Title: TRMT10C tRNA methyltransferase 10 homolog C, Sus scrofa [F1SL15]

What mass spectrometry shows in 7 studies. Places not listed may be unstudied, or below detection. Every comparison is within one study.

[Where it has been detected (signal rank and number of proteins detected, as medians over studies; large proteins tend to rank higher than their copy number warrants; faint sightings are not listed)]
anterior pituitary cells	no. 690 of 6400 (1 study)
cecum	no. 1600 of 3500 (1 study)
granulosa cells	no. 1700 of 3100 (1 study)
pancreatic ductal organoids	no. 3000 of 8300 (1 study)
right ventricle	no. 3000 of 5000 (1 study)
left ventricle	no. 3100 of 5000 (1 study)
left atrium	no. 3200 of 5200 (1 study)
right atrium	no. 3200 of 5200 (1 study)
liver	no. 3600 of 5600 (1 study)
pituitary gland	no. 4500 of 6400 (1 study)